APZ42_015977 (Cellobiohydrolase CHBI), Daphnia magna

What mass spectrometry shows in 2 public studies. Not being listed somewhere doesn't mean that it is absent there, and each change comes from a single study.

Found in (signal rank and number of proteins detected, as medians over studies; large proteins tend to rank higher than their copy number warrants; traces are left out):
- gut  #18 of 5000 (1 study)
- whole organism  #50 of 2300 (1 study)
- whole body  #1300 of 4400 (1 study)